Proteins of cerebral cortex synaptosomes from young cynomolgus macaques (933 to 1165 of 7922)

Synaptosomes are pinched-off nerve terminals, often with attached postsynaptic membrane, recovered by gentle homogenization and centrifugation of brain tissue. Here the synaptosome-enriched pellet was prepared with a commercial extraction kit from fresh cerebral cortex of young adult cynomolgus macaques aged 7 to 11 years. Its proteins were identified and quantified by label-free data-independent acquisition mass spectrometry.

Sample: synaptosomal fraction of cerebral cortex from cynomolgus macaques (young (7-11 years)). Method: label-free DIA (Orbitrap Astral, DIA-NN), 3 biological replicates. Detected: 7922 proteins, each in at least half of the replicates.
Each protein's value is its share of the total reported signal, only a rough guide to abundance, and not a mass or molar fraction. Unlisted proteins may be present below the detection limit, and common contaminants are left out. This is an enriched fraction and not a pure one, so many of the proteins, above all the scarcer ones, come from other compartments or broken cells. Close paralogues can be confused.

| rank | symbol | protein name | abundance (%) |
| --- | --- | --- | --- |
| 933 | MAPK10 | Stress-activated protein kinase JNK | 0.018 |
| 934 | SPARCL1 | SPARC like 1 | 0.018 |
| 935 | AKR7A2 | Aldo-keto reductase family 7 member A2 | 0.018 |
| 936 | ATP2A1 | Calcium-transporting ATPase | 0.018 |
| 937 | I7G7L7 | Macaca fascicularis brain cDNA clone: QflA-23093, similar to human nascent-polypeptide-associated complex alpha polypeptide(NACA), mRNA, RefSeq: NM_005594.2 | 0.018 |
| 938 | SLC44A2 | Choline transporter-like protein | 0.018 |
| 939 | TPR | Nucleoprotein TPR | 0.018 |
| 940 | TDRD7 | Erythrocyte tropomodulin | 0.018 |
| 941 | GM2A | Ganglioside GM2 activator | 0.018 |
| 942 | PRKAR2A | cAMP-dependent protein kinase type II-alpha regulatory subunit | 0.018 |
| 943 | EGM_18099 | Small COPII coat GTPase SAR1A | 0.018 |
| 944 | HINT1 | Adenosine 5'-monophosphoramidase HINT1 | 0.018 |
| 945 | RPL27A | Large ribosomal subunit protein uL15 | 0.018 |
| 946 | SCARB2 | Scavenger receptor class B member 2 | 0.018 |
| 947 | SLC6A7 | Transporter | 0.018 |
| 948 | A0A2K5V7Q9 | 4-trimethylaminobutyraldehyde dehydrogenase | 0.018 |
| 949 | MCTS1 | Malignant T-cell-amplified sequence | 0.018 |
| 950 | FGD2 | FYVE, RhoGEF and PH domain containing 2 | 0.017 |
| 951 | GRPEL1 | GrpE protein homolog | 0.017 |
| 952 | MAP2K1 | Dual specificity mitogen-activated protein kinase kinase 1 | 0.017 |
| 953 | MTHFD1 | C-1-tetrahydrofolate synthase, cytoplasmic | 0.017 |
| 954 | COA7 | Cytochrome c oxidase assembly factor 7 | 0.017 |
| 955 | CAMKK1 | Calcium/calmodulin dependent protein kinase kinase 1 | 0.017 |
| 956 | COPS8 | COP9 signalosome complex subunit 8 | 0.017 |
| 957 | ARSB | Arylsulfatase B | 0.017 |
| 958 | HSD17B4 | Hydroxysteroid 17-beta dehydrogenase 4 | 0.017 |
| 959 | PTPN11 | protein-tyrosine-phosphatase | 0.017 |
| 960 | PREP | Prolyl endopeptidase | 0.017 |
| 961 | GPR158 | G protein-coupled receptor 158 | 0.017 |
| 962 | A0A2K5WR45 | 40S ribosomal protein S3 | 0.017 |
| 963 | CHMP5 | Charged multivesicular body protein 5 | 0.017 |
| 964 | ABHD11 | sn-1-specific diacylglycerol lipase ABHD11 | 0.017 |
| 965 | BCAS1 | Brain enriched myelin associated protein 1 | 0.017 |
| 966 | A0A7N9CD12 | MOB-like protein phocein | 0.017 |
| 967 | ELOC | Elongin-C | 0.017 |
| 968 | PRKCA | Protein kinase C | 0.017 |
| 969 | PHYHIPL | Phytanoyl-CoA 2-hydroxylase interacting protein like | 0.017 |
| 970 | MRPL45 | Large ribosomal subunit protein mL45 | 0.017 |
| 971 | AIP | peptidylprolyl isomerase | 0.017 |
| 972 | HSD17B8 | Hydroxysteroid 17-beta dehydrogenase 8 | 0.017 |
| 973 | VTA1 | Vesicle trafficking 1 | 0.017 |
| 974 | ARL8A | ADP ribosylation factor like GTPase 8A | 0.017 |
| 975 | ENSA | Alpha-endosulfine | 0.017 |
| 976 | HSDL2 | Hydroxysteroid dehydrogenase-like protein 2 | 0.017 |
| 977 | UBE2K | E2 ubiquitin-conjugating enzyme | 0.017 |
| 978 | RPN1 | Dolichyl-diphosphooligosaccharide--protein glycosyltransferase subunit 1 | 0.017 |
| 979 | CXADR | CXADR Ig-like cell adhesion molecule | 0.017 |
| 980 | OGDH | 2-oxoglutarate dehydrogenase complex component E1 | 0.017 |
| 981 | GGCT | gamma-glutamylcyclotransferase | 0.017 |
| 982 | DTX3 | E3 ubiquitin-protein ligase | 0.017 |
| 983 | DYNC1LI1 | Dynein light intermediate chain | 0.017 |
| 984 | A0A2K5UEN0 | Cytochrome b-c1 complex subunit Rieske, mitochondrial | 0.017 |
| 985 | CTNND2 | Catenin delta 2 | 0.017 |
| 986 | SMAP2 | Small ArfGAP2 | 0.017 |
| 987 | ABR | Active breakpoint cluster region-related protein | 0.017 |
| 988 | A0A7N9CTB0 | Ornithine aminotransferase | 0.017 |
| 989 | RAB1A | Ras-related protein Rab-1A | 0.017 |
| 990 | NFU1 | NFU1 iron-sulfur cluster scaffold homolog, mitochondrial | 0.017 |
| 991 | RPL13 | 60S ribosomal protein L13 | 0.017 |
| 992 | PLXNA4 | Plexin A4 | 0.017 |
| 993 | SRSF1 | Serine/arginine-rich splicing factor 1 | 0.017 |
| 994 | PSMA7L | Proteasome subunit alpha type-7-like | 0.017 |
| 995 | ACADS | Short-chain specific acyl-CoA dehydrogenase, mitochondrial | 0.017 |
| 996 | A0A7N9D5U9 | 40S ribosomal protein S19 | 0.017 |
| 997 | BTF3L4 | Transcription factor BTF3 | 0.017 |
| 998 | RGS7 | Regulator of G protein signaling 7 | 0.017 |
| 999 | NDUFS6 | NADH dehydrogenase [ubiquinone] iron-sulfur protein 6, mitochondrial | 0.017 |
| 1000 | DNAJB1 | DnaJ heat shock protein family (Hsp40) member B1 | 0.017 |
| 1001 | ALDH1A2 | Retinal dehydrogenase 2 | 0.017 |
| 1002 | CMC2 | COX assembly mitochondrial protein | 0.017 |
| 1003 | MYDGF | Myeloid derived growth factor | 0.017 |
| 1004 | ANXA7 | Annexin A7 | 0.017 |
| 1005 | BCAP31 | B-cell receptor-associated protein | 0.017 |
| 1006 | CORO7 | Coronin | 0.016 |
| 1007 | UBXN6 | UBX domain protein 6 | 0.016 |
| 1008 | PSPC1 | Paraspeckle component 1 | 0.016 |
| 1009 | SLC7A14 | Solute carrier family 7 member 14 | 0.016 |
| 1010 | CCDC6 | Coiled-coil domain containing 6 | 0.016 |
| 1011 | A0A2K5U5I8 | 28S ribosomal protein S36, mitochondrial | 0.016 |
| 1012 | VAT1 | Vesicle amine transport 1 | 0.016 |
| 1013 | TST | Thiosulfate sulfurtransferase | 0.016 |
| 1014 | ANKS1B | Ankyrin repeat and sterile alpha motif domain containing 1B | 0.016 |
| 1015 | CRK | Adapter molecule crk | 0.016 |
| 1016 | A0A2K5TK27 | Tr-type G domain-containing protein | 0.016 |
| 1017 | NRN1 | Neuritin 1 | 0.016 |
| 1018 | A0A2K5VDI1 | Delta(3,5)-Delta(2,4)-dienoyl-CoA isomerase, mitochondrial | 0.016 |
| 1019 | NAP1L4 | Nucleosome assembly protein 1 like 4 | 0.016 |
| 1020 | BRK1 | BRICK1 subunit of SCAR/WAVE actin nucleating complex | 0.016 |
| 1021 | CNPY3 | Canopy FGF signaling regulator 3 | 0.016 |
| 1022 | PRAF2 | PRA1 family protein 2 | 0.016 |
| 1023 | UBE3A | Ubiquitin-protein ligase E3A | 0.016 |
| 1024 | CDK5 | Cell division protein kinase 5 | 0.016 |
| 1025 | SHMT2 | Serine hydroxymethyltransferase | 0.016 |
| 1026 | CHMP1A | Charged multivesicular body protein 1a | 0.016 |
| 1027 | UBE2I | SUMO-conjugating enzyme UBC9 | 0.016 |
| 1028 | ISCA1 | Iron-sulfur cluster assembly 1 homolog, mitochondrial | 0.016 |
| 1029 | STXBP5 | Syntaxin binding protein 5 | 0.016 |
| 1030 | CPNE5 | Copine 5 | 0.016 |
| 1031 | MGLL | Monoglyceride lipase | 0.016 |
| 1032 | CAB39 | Calcium binding protein 39 | 0.016 |
| 1033 | GSTM2 | Glutathione S-transferase Mu 2 | 0.016 |
| 1034 | PDCD6 | Programmed cell death 6 | 0.016 |
| 1035 | PITHD1 | PITH domain containing 1 | 0.016 |
| 1036 | PITPNA | Phosphatidylinositol transfer protein alpha isoform | 0.016 |
| 1037 | BDH1 | D-beta-hydroxybutyrate dehydrogenase, mitochondrial | 0.016 |
| 1038 | PLEKHA6 | Pleckstrin homology domain containing A6 | 0.016 |
| 1039 | DNAJC5 | DnaJ homolog subfamily C member 5 | 0.016 |
| 1040 | PSMA7 | Proteasome subunit alpha type | 0.016 |
| 1041 | PGD | 6-phosphogluconate dehydrogenase, decarboxylating | 0.016 |
| 1042 | ADAM23 | ADAM metallopeptidase domain 23 | 0.015 |
| 1043 | ARHGAP1 | Rho GTPase activating protein 1 | 0.015 |
| 1044 | SSR1 | Translocon-associated protein subunit alpha | 0.015 |
| 1045 | DDAH2 | Dimethylarginine dimethylaminohydrolase 2 | 0.015 |
| 1046 | PDIA4 | Protein disulfide-isomerase A4 | 0.015 |
| 1047 | CDC42EP4 | CDC42 effector protein 4 | 0.015 |
| 1048 | SCN2A | Sodium channel protein | 0.015 |
| 1049 | RPL10A | Large ribosomal subunit protein uL1 | 0.015 |
| 1050 | ARPC1A | Actin-related protein 2/3 complex subunit | 0.015 |
| 1051 | COPS7A | COP9 signalosome subunit 7A | 0.015 |
| 1052 | NDUFC2 | NADH dehydrogenase [ubiquinone] 1 subunit C2 | 0.015 |
| 1053 | ACTN1 | Alpha-actinin-1 | 0.015 |
| 1054 | SLC1A4 | Amino acid transporter | 0.015 |
| 1055 | SLC4A10 | Anion exchange protein | 0.015 |
| 1056 | A0A2K5WLL5 | VOC domain-containing protein | 0.015 |
| 1057 | GABBR2 | Gamma-aminobutyric acid type B receptor subunit 2 | 0.015 |
| 1058 | HEXB | Beta-hexosaminidase | 0.015 |
| 1059 | GLRX | Glutaredoxin-1 | 0.015 |
| 1060 | ARMC1 | Armadillo repeat-containing protein 1 | 0.015 |
| 1061 | ALDH1B1 | Aldehyde dehydrogenase X, mitochondrial | 0.015 |
| 1062 | ROCK2 | Rho-associated protein kinase | 0.015 |
| 1063 | IARS2 | Isoleucine--tRNA ligase, mitochondrial | 0.015 |
| 1064 | PCDH1 | Protocadherin 1 | 0.015 |
| 1065 | HTRA2 | HtrA serine peptidase 2 | 0.015 |
| 1066 | ATP1B3 | Sodium/potassium-transporting ATPase subunit beta | 0.015 |
| 1067 | TRAP1 | TNF receptor associated protein 1 | 0.015 |
| 1068 | VPS35 | Vacuolar protein sorting-associated protein 35 | 0.015 |
| 1069 | CYB5B | Cytochrome b5 type B | 0.015 |
| 1070 | CKAP4 | Cytoskeleton associated protein 4 | 0.015 |
| 1071 | VGF | VGF nerve growth factor inducible | 0.015 |
| 1072 | QKI | KH domain-containing RNA-binding protein QKI | 0.015 |
| 1073 | PRUNE2 | Protein prune homolog 2 | 0.015 |
| 1074 | OCIAD1 | OCIA domain-containing protein 1 | 0.015 |
| 1075 | SPR | Sepiapterin reductase | 0.015 |
| 1076 | TOM1 | Target of myb1 membrane trafficking protein | 0.015 |
| 1077 | GLRX3 | Glutaredoxin 3 | 0.015 |
| 1078 | HAPLN4 | Hyaluronan and proteoglycan link protein 4 | 0.015 |
| 1079 | NCKIPSD | NCK interacting protein with SH3 domain | 0.015 |
| 1080 | MRPL39 | Mitochondrial ribosomal protein L39 | 0.015 |
| 1081 | WIPF2 | WAS/WASL interacting protein family member 2 | 0.015 |
| 1082 | AGFG1 | ArfGAP with FG repeats 1 | 0.015 |
| 1083 | LAMP1 | Lysosomal associated membrane protein 1 | 0.015 |
| 1084 | COA6 | Cytochrome c oxidase assembly factor 6 | 0.015 |
| 1085 | DCTN5 | Dynactin subunit 5 | 0.015 |
| 1086 | FAM131B | Family with sequence similarity 131 member B | 0.015 |
| 1087 | LRPPRC | Leucine rich pentatricopeptide repeat containing | 0.015 |
| 1088 | FUCA1 | Tissue alpha-L-fucosidase | 0.015 |
| 1089 | AK5 | nucleoside-diphosphate kinase | 0.015 |
| 1090 | CYFIP2 | Cytoplasmic FMR1-interacting protein | 0.015 |
| 1091 | EHD3 | EH domain containing 3 | 0.015 |
| 1092 | GAD2 | Glutamate decarboxylase 2 | 0.014 |
| 1093 | SND1 | Staphylococcal nuclease domain-containing protein | 0.014 |
| 1094 | WASF3 | Wiskott-Aldrich syndrome protein family member | 0.014 |
| 1095 | MAP6D1 | MAP6 domain containing 1 | 0.014 |
| 1096 | ACTR1A | Alpha-centractin | 0.014 |
| 1097 | PSMC6 | Proteasome 26S subunit, ATPase 6 | 0.014 |
| 1098 | EIPR1 | EARP and GARP complex-interacting protein 1 | 0.014 |
| 1099 | DYNLL1 | Dynein light chain 1, cytoplasmic | 0.014 |
| 1100 | TMED10 | Transmembrane emp24 domain-containing protein 10 | 0.014 |
| 1101 | RPS4Y1 | Uncharacterized protein | 0.014 |
| 1102 | HDLBP | High density lipoprotein binding protein | 0.014 |
| 1103 | CRYZL1 | Crystallin zeta like 1 | 0.014 |
| 1104 | A0A2K5W6A0 | Proteasome subunit alpha type | 0.014 |
| 1105 | SPTBN2 | Spectrin beta chain | 0.014 |
| 1106 | PALS2 | Protein associated with LIN7 2, MAGUK p55 family member | 0.014 |
| 1107 | RCAN1 | Calcipressin-1 | 0.014 |
| 1108 | RAB10 | Ras-related protein Rab-10 | 0.014 |
| 1109 | STAM | Signal transducing adapter molecule 1 | 0.014 |
| 1110 | SAMM50 | SAMM50 sorting and assembly machinery component | 0.014 |
| 1111 | PGAM5 | Serine/threonine-protein phosphatase PGAM5, mitochondrial | 0.014 |
| 1112 | TXNDC17 | Thioredoxin domain-containing protein 17 | 0.014 |
| 1113 | RGN | Regucalcin | 0.014 |
| 1114 | MTX2 | Metaxin 2 | 0.014 |
| 1115 | A0A7N9D4T4 | Myelin basic protein | 0.014 |
| 1116 | TMEM70 | Transmembrane protein 70 | 0.014 |
| 1117 | ERO1A | ERO1-like protein alpha | 0.014 |
| 1118 | GRHPR | Glyoxylate and hydroxypyruvate reductase | 0.014 |
| 1119 | A0A2K5UUV7 | cAMP-dependent protein kinase type I-alpha regulatory subunit | 0.014 |
| 1120 | RAB5B | small monomeric GTPase | 0.014 |
| 1121 | KPNB1 | Karyopherin subunit beta 1 | 0.014 |
| 1122 | PSMC2 | 26S proteasome regulatory subunit 7 | 0.014 |
| 1123 | PPME1 | Protein phosphatase methylesterase 1 | 0.014 |
| 1124 | PDE2A | Phosphodiesterase | 0.014 |
| 1125 | TXNDC5 | protein disulfide-isomerase | 0.014 |
| 1126 | LTA4H | Leukotriene A(4) hydrolase | 0.014 |
| 1127 | PHACTR1 | Phosphatase and actin regulator | 0.014 |
| 1128 | NUMB | Protein numb homolog | 0.014 |
| 1129 | GATD1 | Glutamine amidotransferase-like class 1 domain-containing protein 1 | 0.014 |
| 1130 | KHDRBS1 | KH RNA binding domain containing, signal transduction associated 1 | 0.014 |
| 1131 | PSMB3 | Proteasome subunit beta | 0.014 |
| 1132 | PTGES2 | Prostaglandin E synthase 2 | 0.014 |
| 1133 | MAOA | Amine oxidase | 0.014 |
| 1134 | A0A7N9CYV0 | DSBA-like thioredoxin domain-containing protein | 0.014 |
| 1135 | PPP1R9B | Protein phosphatase 1 regulatory subunit 9B | 0.014 |
| 1136 | MTPN | Myotrophin | 0.014 |
| 1137 | RPL38 | Large ribosomal subunit protein eL38 | 0.014 |
| 1138 | A0A7N9IEP8 | Heme binding protein 2 | 0.013 |
| 1139 | BAG6 | Large proline-rich protein BAG6 | 0.013 |
| 1140 | DDT | D-dopachrome decarboxylase | 0.013 |
| 1141 | PITPNB | Phosphatidylinositol transfer protein beta isoform | 0.013 |
| 1142 | GDAP1L1 | Ganglioside induced differentiation associated protein 1 like 1 | 0.013 |
| 1143 | MRTFB | Myocardin related transcription factor B | 0.013 |
| 1144 | MMAB | Metabolism of cobalamin associated B | 0.013 |
| 1145 | ARF6 | ADP ribosylation factor 6 | 0.013 |
| 1146 | GCDH | Glutaryl-CoA dehydrogenase, mitochondrial | 0.013 |
| 1147 | CTNND1 | Catenin delta 1 | 0.013 |
| 1148 | UBL4A | Ubiquitin-like protein 4A | 0.013 |
| 1149 | HCN1 | Hyperpolarization activated cyclic nucleotide gated potassium channel 1 | 0.013 |
| 1150 | WDR7 | WD repeat domain 7 | 0.013 |
| 1151 | ECI2 | Enoyl-CoA delta isomerase 2 | 0.013 |
| 1152 | SHISA4 | Shisa family member 4 | 0.013 |
| 1153 | AGAP3 | ArfGAP with GTPase domain, ankyrin repeat and PH domain 3 | 0.013 |
| 1154 | RABIF | RAB interacting factor | 0.013 |
| 1155 | TUBA8 | Tubulin alpha chain | 0.013 |
| 1156 | SEC22B | Vesicle-trafficking protein SEC22b | 0.013 |
| 1157 | CLSTN1 | Calsyntenin 1 | 0.013 |
| 1158 | HPCAL4 | Hippocalcin-like protein 4 | 0.013 |
| 1159 | SF3B2 | Splicing factor 3b subunit 2 | 0.013 |
| 1160 | RNF126 | RING-type E3 ubiquitin transferase | 0.013 |
| 1161 | DYNLL2 | Dynein light chain | 0.013 |
| 1162 | HDGF | Heparin binding growth factor | 0.013 |
| 1163 | STRN | Striatin | 0.013 |
| 1164 | SFXN5 | Sidoreflexin | 0.013 |
| 1165 | MYL6B | Myosin light chain 6B | 0.013 |